== Night-time plasma polar metabolites in diabetic db/db versus lean db/m mice ==

Plasma was taken at ZT17, in the dark phase when mice are active and feeding. Samples came from 10-month-old male db/db mice, which lack a functional leptin receptor and are obese and diabetic, and from lean heterozygous db/m controls. Both groups were fed chow ad libitum, and polar metabolites were profiled by hydrophilic-interaction chromatography with negative-mode mass spectrometry.

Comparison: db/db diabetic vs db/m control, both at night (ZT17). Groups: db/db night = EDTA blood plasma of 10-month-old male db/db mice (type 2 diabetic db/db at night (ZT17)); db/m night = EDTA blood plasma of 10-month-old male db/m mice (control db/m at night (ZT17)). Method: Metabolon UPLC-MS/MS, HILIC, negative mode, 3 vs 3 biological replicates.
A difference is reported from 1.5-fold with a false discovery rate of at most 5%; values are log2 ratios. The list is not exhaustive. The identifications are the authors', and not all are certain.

Of 89 compounds tested, 4 were higher and 1 lower in “db/db night” than in “db/m night”.

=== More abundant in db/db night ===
{"Molecule": "Ribose", "Log2 ratio": "+1.4", "Replicates agreeing": "3/3"}
{"Molecule": "Glucose", "Log2 ratio": "+1.2", "Replicates agreeing": "3/3"}
{"Molecule": "Caffeic acid sulfate", "Log2 ratio": "+1.1", "Replicates agreeing": "3/3"}
{"Molecule": "Ribulonic acid or Xylulonic acid", "Log2 ratio": "+1.0", "Replicates agreeing": "3/3"}

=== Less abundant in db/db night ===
{"Name": "gamma-Glutamylthreonine", "Log2 ratio": -1.6, "Replicates agreeing": "3/3"}

Glucose is about twice as high in the diabetic mice, as expected from their hyperglycaemia. Ribose and ribulonic or xylulonic acid, both sugar-derived, rise with it. The dipeptide gamma-glutamylthreonine, a product of gamma-glutamyl transferase activity, is lower in the diabetic mice.